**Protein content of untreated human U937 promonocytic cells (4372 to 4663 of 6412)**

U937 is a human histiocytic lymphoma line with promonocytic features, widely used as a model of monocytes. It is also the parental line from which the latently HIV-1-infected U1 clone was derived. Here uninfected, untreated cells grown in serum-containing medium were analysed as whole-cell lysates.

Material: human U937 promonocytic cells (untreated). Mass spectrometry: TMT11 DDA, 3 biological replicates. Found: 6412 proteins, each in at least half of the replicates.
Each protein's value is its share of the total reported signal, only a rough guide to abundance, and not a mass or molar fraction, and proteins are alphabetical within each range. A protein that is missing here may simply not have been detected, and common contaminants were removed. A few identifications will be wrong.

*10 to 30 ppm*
Actin-related protein 5 (ACTR5); Disintegrin and metalloproteinase domain-containing protein 17 (ADAM17); 1-acyl-sn-glycerol-3-phosphate acyltransferase gamma (AGPAT3); Aldo-keto reductase family 1 member C2 (AKR1C2); Dolichyl pyrophosphate Glc1Man9GlcNAc2 alpha-1,3-glucosyltransferase (ALG8); AP-1 complex subunit sigma-2 (AP1S2); AP-5 complex subunit zeta-1 (AP5Z1); MICOS complex subunit MIC26 (APOO).
ADP-ribosylation factor-like protein 2-binding protein (ARL2BP); Phospholipid-transporting ATPase IF (ATP11B); Mitochondrial inner membrane protease ATP23 homolog (ATP23); Renin receptor (ATP6AP2); Late secretory pathway protein AVL9 homolog (AVL9); Galactosylgalactosylxylosylprotein 3-beta-glucuronosyltransferase 3 (B3GAT3); BAG family molecular chaperone regulator 4 (BAG4); B-cell receptor-associated protein 29 (BCAP29).
Apoptosis regulator Bcl-2 (BCL2); Bromodomain-containing protein 8 (BRD8); Bromodomain-containing protein 9 (BRD9); BRI3-binding protein (BRI3BP); Peregrin (BRPF1); UPF0696 protein C11orf68 (C11orf68); Uncharacterized protein C9orf40 (C9orf40); Calcium/calmodulin-dependent protein kinase type 1 (CAMK1).
Coiled-coil domain-containing protein 90B, mitochondrial (CCDC90B); CD151 antigen (CD151); Cell division cycle 7-related protein kinase (CDC7); Mitochondrial tRNA methylthiotransferase CDK5RAP1 (CDK5RAP1); CDK5 regulatory subunit-associated protein 2 (CDK5RAP2); CCAAT/enhancer-binding protein beta (CEBPB); CCAAT/enhancer-binding protein epsilon (CEBPE); Centromere protein P (CENPP).
Centromere protein U (CENPU); Ceramide synthase 2 (CERS2); Ceramide synthase 6 (CERS6); Cofilin-2 (CFL2); Protein Churchill (CHURC1); CLK4-associating serine/arginine rich protein (CLASRP); Cx9C motif-containing protein 4 (CMC4); EF-hand calcium-binding domain-containing protein 4B (CRACR2A).
Casein kinase I isoform delta (CSNK1D); CUE domain-containing protein 2 (CUEDC2); Protein CutA (CUTA); CWF19-like protein 2 (CWF19L2); Cytochrome b5 type B (CYB5B); Dolichyl-diphosphooligosaccharide--protein glycosyltransferase subunit DAD1 (DAD1); DDB1- and CUL4-associated factor 11 (DCAF11); m7GpppN-mRNA hydrolase (DCP2).
Microprocessor complex subunit DGCR8 (DGCR8); Dynein axonemal heavy chain 9 (DNAH9); Dolichol-phosphate mannosyltransferase subunit 3 (DPM3); Dymeclin (DYM); Cytoplasmic dynein 2 heavy chain 1 (DYNC2H1); ELL-associated factor 1 (EAF1); Extracellular matrix protein 1 (ECM1); ER degradation-enhancing alpha-mannosidase-like protein 3 (EDEM3).
Elongation factor 1-alpha 2 (EEF1A2); EH domain-binding protein 1 (EHBP1); Etoposide-induced protein 2.4 homolog (EI24); Eukaryotic translation initiation factor 1 (EIF1); Eukaryotic translation initiation factor 4E-binding protein 1 (EIF4EBP1); ER membrane protein complex subunit 10 (EMC10); Endoglin (ENG); Histone acetyltransferase p300 (EP300).
Mammalian ependymin-related protein 1 (EPDR1); DNA excision repair protein ERCC-1 (ERCC1); DNA excision repair protein ERCC-5 (ERCC5); Acyl-CoA (8-3)-desaturase (FADS1); F-box only protein 30 (FBXO30); Tyrosine-protein kinase Fes/Fps (FES); FGFR1 oncogene partner 2 (FGFR1OP2); Forkhead box protein K2 (FOXK2).
Guanylate-binding protein 5 (GBP5); GRIP and coiled-coil domain-containing protein 2 (GCC2); Intron Large complex component GCFC2 (GCFC2); GH3 domain-containing protein (GHDC); DNA replication complex GINS protein PSF2 (GINS2); Guanine nucleotide-binding protein G(I)/G(S)/G(O) subunit gamma-2 (GNG2); Protein GOLM2 (GOLM2); General transcription factor IIH subunit 4 (GTF2H4).
Putative GTP-binding protein 6 (GTPBP6); Very-long-chain (3R)-3-hydroxyacyl-CoA dehydratase 2 (HACD2); HCLS1-associated protein X-1 (HAX1); Adenosine 5'-monophosphoramidase HINT3 (HINT3); Hippocalcin-like protein 1 (HPCAL1); Heat shock factor-binding protein 1 (HSBP1); Heat shock factor protein 1 (HSF1); Isoamyl acetate-hydrolyzing esterase 1 homolog (IAH1).
Insulin-like growth factor 2 mRNA-binding protein 1 (IGF2BP1); Interleukin-1 receptor-associated kinase 1 (IRAK1); E3 ubiquitin-protein ligase Itchy homolog (ITCH); Inositol 1,4,5-trisphosphate-gated calcium channel ITPR2 (ITPR2); Tyrosine-protein kinase JAK1 (JAK1); Kelch repeat and BTB domain-containing protein 2 (KBTBD2); Kinase D-interacting substrate of 220 kDa (KIDINS220); Kinesin-like protein KIF3A (KIF3A).
Ragulator complex protein LAMTOR2 (LAMTOR2); LIM domain-containing protein 2 (LIMD2); E3 ubiquitin-protein ligase LRSAM1 (LRSAM1); Mediator of RNA polymerase II transcription subunit 25 (MED25); Mediator of RNA polymerase II transcription subunit 27 (MED27); Mediator of RNA polymerase II transcription subunit 30 (MED30); Menin (MEN1); Methionine aminopeptidase 1D, mitochondrial (METAP1D).
Histidine protein methyltransferase 1 homolog (METTL18); Lysosomal dipeptide transporter MFSD1 (MFSD1); Microsomal glutathione S-transferase 1 (MGST1); [F-actin]-monooxygenase MICAL1 (MICAL1); Calcium uptake protein 1, mitochondrial (MICU1); Mitotic deacetylase-associated SANT domain protein (MIDEAS); Target of rapamycin complex subunit LST8 (MLST8); ER membrane protein complex subunit 5 (MMGT1).
Mortality factor 4-like protein 2 (MORF4L2); Large ribosomal subunit protein bL27m (MRPL27); Large ribosomal subunit protein uL30m (MRPL30); Large ribosomal subunit protein mL54 (MRPL54); Large ribosomal subunit protein mL55 (MRPL55); Small ribosomal subunit protein bS16m (MRPS16); Small ribosomal subunit protein uS17m (MRPS17); Small ribosomal subunit protein mS40 (MRPS18B).
Mitochondrial fission process protein 1 (MTFP1); Methionine synthase (MTR); Major vault protein (MVP); Unconventional myosin-XIX (MYO19); Myoferlin (MYOF); Mitotic-spindle organizing protein 2B (MZT2B); N-alpha-acetyltransferase 20 (NAA20); NCK-interacting protein with SH3 domain (NCKIPSD).
Serine/threonine-protein kinase Nek3 (NEK3); NF-kappa-B inhibitor epsilon (NFKBIE); NF-kappa-B-activating protein (NKAP); Nucleolar protein 12 (NOL12); Nucleolar protein 3 (NOL3); Nuclear receptor-binding factor 2 (NRBF2); Neurogranin (NRGN); tRNA (cytosine(72)-C(5))-methyltransferase NSUN6 (NSUN6).
5'(3')-deoxyribonucleotidase, cytosolic type (NT5C); Nucleotide triphosphate diphosphatase NUDT15 (NUDT15); Origin recognition complex subunit 6 (ORC6); Esterase OVCA2 (OVCA2); Phosducin-like protein (PDCL); 3-phosphoinositide-dependent protein kinase 1 (PDPK1); Platelet endothelial cell adhesion molecule (PECAM1); Protein PET100 homolog, mitochondrial (PET100).
Peroxisomal targeting signal 1 receptor (PEX5); Phosphatidylinositol 4-phosphate 3-kinase C2 domain-containing subunit alpha (PIK3C2A); Phosphatidylinositol 4,5-bisphosphate 3-kinase catalytic subunit beta isoform (PIK3CB); Serine/threonine-protein kinase N2 (PKN2); POTE ankyrin domain family member F (POTEF); Serine/threonine-protein phosphatase PP1-gamma catalytic subunit (PPP1CC); Serine/threonine-protein phosphatase 2A 56 kDa regulatory subunit alpha isoform (PPP2R5A); Serine/threonine-protein phosphatase 2A 56 kDa regulatory subunit gamma isoform (PPP2R5C).
PR domain zinc finger protein 2 (PRDM2); cAMP-dependent protein kinase catalytic subunit beta (PRKACB); Pre-mRNA-splicing factor 18 (PRPF18); Protein PRRC2B (PRRC2B); Proteasome assembly chaperone 4 (PSMG4); Pentatricopeptide repeat-containing protein 1, mitochondrial (PTCD1); tRNA pseudouridine synthase Pus10 (PUS10); Pseudouridylate synthase PUS7L (PUS7L).
Pyridine nucleotide-disulfide oxidoreductase domain-containing protein 1 (PYROXD1); Ras-related protein Rab-20 (RAB20); Ras-related protein Rab-24 (RAB24); Ras-related protein Rab-28 (RAB28); Guanine nucleotide exchange factor for Rab-3A (RAB3IL1); Ras GTPase-activating protein 2 (RASA2); RB1-inducible coiled-coil protein 1 (RB1CC1); RNA-binding protein 38 (RBM38).
RNA-binding protein 7 (RBM7); RCC1-like G exchanging factor-like protein (RCC1L); REST corepressor 3 (RCOR3); Refilin-B (RFLNB); Rapamycin-insensitive companion of mTOR (RICTOR); E3 ubiquitin-protein ligase RNF25 (RNF25); Reactive oxygen species modulator 1 (ROMO1); RPA-interacting protein (RPAIN).
Retinoic acid receptor RXR-beta (RXRB); Scavenger receptor class B member 1 (SCARB1); Sec1 family domain-containing protein 2 (SCFD2); Short coiled-coil protein (SCOC); Succinate dehydrogenase [ubiquinone] cytochrome b small subunit, mitochondrial (SDHD); Histone-lysine N-methyltransferase SETD1A (SETD1A); Histone-lysine N-methyltransferase SETDB1 (SETDB1); Small glutamine-rich tetratricopeptide repeat-containing protein beta (SGTB).
E3 ubiquitin-protein ligase SHPRH (SHPRH); Suppressor of IKBKE 1 (SIKE1); Solute carrier family 12 member 9 (SLC12A9); Solute carrier family 2, facilitated glucose transporter member 5 (SLC2A5); Sodium-dependent multivitamin transporter (SLC5A6); Nonsense-mediated mRNA decay factor SMG5 (SMG5); Sorting nexin-18 (SNX18); STARD3 N-terminal-like protein (STARD3NL).
Metalloreductase STEAP3 (STEAP3); STING ER exit protein (STEEP1); Serine/threonine-protein kinase 17B (STK17B); Supervillin (SVIL); Synaptojanin-1 (SYNJ1); Synaptotagmin-like protein 1 (SYTL1); E3 ubiquitin-protein ligase synoviolin (SYVN1); Transcription factor EB (TFEB).
Transforming growth factor-beta receptor-associated protein 1 (TGFBRAP1); Acyl-coenzyme A thioesterase THEM4 (THEM4); Mitochondrial import inner membrane translocase subunit Tim17-B (TIMM17B); Mitochondrial import inner membrane translocase subunit Tim29 (TIMM29); Metalloproteinase inhibitor 1 (TIMP1); Serine/threonine-protein kinase tousled-like 1 (TLK1); Membralin (TMEM259); Transmembrane protein 263 (TMEM263).
Transmembrane protein 87A (TMEM87A); Sigma intracellular receptor 2 (TMEM97); Thiol S-methyltransferase TMT1B (TMT1B); Tumor necrosis factor alpha-induced protein 2 (TNFAIP2); Torsin-1A-interacting protein 2 (TOR1AIP2); Tumor necrosis factor receptor type 1-associated DEATH domain protein (TRADD); Trafficking protein particle complex subunit 2-like protein (TRAPPC2L); TRIO and F-actin-binding protein (TRIOBP).
tRNA (guanine(37)-N(1))-methyltransferase (TRMT5); tRNA (adenine(58)-N(1))-methyltransferase, mitochondrial (TRMT61B); Transient receptor potential cation channel subfamily M member 7 (TRPM7); Tuberin (TSC2); tRNA wybutosine-synthesizing protein 3 homolog (TYW3); Ubiquitin-conjugating enzyme E2 D1 (UBE2D1); Ubiquitin-conjugating enzyme E2 D3 (UBE2D3); Ufm1-specific protease 2 (UFSP2).
Uridine phosphorylase 1 (UPP1); Upstream stimulatory factor 2 (USF2); Ubiquitin carboxyl-terminal hydrolase 22 (USP22); Vitamin K epoxide reductase complex subunit 1-like protein 1 (VKORC1L1); Vacuolar protein sorting-associated protein 72 homolog (VPS72); Vesicle transport through interaction with t-SNAREs homolog 1A (VTI1A); WD repeat-containing protein 41 (WDR41); WD repeat domain-containing protein 83 (WDR83).
WD repeat-containing protein 89 (WDR89); E3 ubiquitin-protein ligase XIAP (XIAP); Xyloside xylosyltransferase 1 (XXYLT1); Tyrosine-protein kinase Yes (YES1); Zinc finger and BTB domain-containing protein 7B (ZBTB7B); Palmitoyltransferase ZDHHC5 (ZDHHC5); AN1-type zinc finger protein 2B (ZFAND2B); Zinc finger FYVE domain-containing protein 16 (ZFYVE16).
Zinc finger protein 143 (ZNF143); Zinc finger protein 24 (ZNF24).

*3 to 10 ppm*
Alpha/beta hydrolase domain-containing protein 17B (ABHD17B); Anaphase-promoting complex subunit 16 (ANAPC16); AP-1 complex subunit gamma-like 2 (AP1G2); Activating transcription factor 7-interacting protein 1 (ATF7IP); Autophagy-related protein 16-1 (ATG16L1); BCL11 transcription factor A (BCL11A); BET1 homolog (BET1); UPF0688 protein C1orf174 (C1orf174); Coiled-coil domain-containing protein 137 (CCDC137); Thyroid transcription factor 1-associated protein 26 (CCDC59); Cell division cycle-associated protein 2 (CDCA2); Centromere protein Q (CENPQ); Protein canopy homolog 4 (CNPY4); Dynein light chain Tctex-type 3 (DYNLT3); ER membrane protein complex subunit 6 (EMC6); Protein enabled homolog (ENAH); EGF domain-specific O-linked N-acetylglucosamine transferase (EOGT); Eosinophil peroxidase (EPX); F-box only protein 4 (FBXO4); 5-taurinomethyluridine-[tRNA] synthase subunit GTPB3, mitochondrial (GTPBP3); BLOC-2 complex member HPS3 (HPS3); Protein-S-isoprenylcysteine O-methyltransferase (ICMT); Inhibitor of growth protein 1 (ING1); Ragulator complex protein LAMTOR3 (LAMTOR3); DNA ligase 4 (LIG4); Macoilin (MACO1); Microspherule protein 1 (MCRS1); Protein MMS22-like (MMS22L); Small ribosomal subunit protein uS10m (MRPS10); Ribosome biogenesis protein NOP53 (NOP53).
U8 snoRNA-decapping enzyme (NUDT16); Bis(5'-nucleosyl)-tetraphosphatase [asymmetrical] (NUDT2); Protein mono-ADP-ribosyltransferase PARP10 (PARP10); GPI-anchor transamidase (PIGK); Probable thioesterase PNKD (PNKD); DNA polymerase subunit gamma-1 (POLG); 5'-AMP-activated protein kinase subunit beta-1 (PRKAB1); RecQ-mediated genome instability protein 2 (RMI2); Solute carrier family 12 member 6 (SLC12A6); Sodium-coupled neutral amino acid symporter 2 (SLC38A2); Synaptophysin-like protein 1 (SYPL1); Transcription factor Dp-1 (TFDP1); THAP domain-containing protein 11 (THAP11); 52 kDa repressor of the inhibitor of the protein kinase (THAP12); BOS complex subunit TMEM147 (TMEM147); Tubulin beta-3 chain (TUBB3); rRNA-processing protein UTP23 homolog (UTP23); Vascular endothelial zinc finger 1 (VEZF1); WD repeat-containing protein 47 (WDR47); Zinc finger protein with KRAB and SCAN domains 1 (ZKSCAN1).